Usp50 (Putative ubiquitin carboxyl-terminal hydrolase 50), Mus musculus

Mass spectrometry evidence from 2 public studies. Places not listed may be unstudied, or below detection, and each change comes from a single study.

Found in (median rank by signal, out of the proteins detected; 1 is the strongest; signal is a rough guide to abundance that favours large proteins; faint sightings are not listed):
posterior presomitic mesoderm; rank 4100 of 7800 (1 study)
somites; rank 5200 of 7500 (1 study)
anterior presomitic mesoderm; rank 5200 of 7500 (1 study)

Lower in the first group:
decellularized extracellular matrix of colon from mice | DSS colitis day 80 vs healthy | 2.2× (n=5)